Equus caballus AKT1, RAC-alpha serine/threonine-protein kinase

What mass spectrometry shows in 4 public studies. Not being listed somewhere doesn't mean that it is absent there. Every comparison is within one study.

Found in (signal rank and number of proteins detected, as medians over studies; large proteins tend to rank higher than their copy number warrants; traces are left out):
* right atrium	no. 1500 of 4800 (1 study)
* left atrium	no. 1600 of 4500 (1 study)
* right ventricle	no. 1700 of 4600 (1 study)
* left ventricle	no. 1800 of 4500 (1 study)
* articular cartilage	no. 2000 of 3000 (1 study)
* myofibroblasts	no. 2100 of 3200 (1 study)
* superficial digital flexor tendon	no. 2800 of 4600 (1 study)
* deep digital flexor tendon	no. 2600 of 3900 (1 study)
* common digital extensor tendon	no. 2700 of 3800 (1 study)